== Triticum aestivum LOC123097733 (AAA+ ATPase domain-containing protein) ==

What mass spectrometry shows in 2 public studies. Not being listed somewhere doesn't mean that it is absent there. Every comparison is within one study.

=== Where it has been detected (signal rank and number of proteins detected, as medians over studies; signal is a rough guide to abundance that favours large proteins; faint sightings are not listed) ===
• yeast bread (Triticum aestivum with Saccharomyces cerevisiae)	#920 of 1400 (1 study)
• sourdough bread (microbial community with Triticum aestivum)	#1100 of 1800 (1 study)
• leaf	#2600 of 4100 (1 study)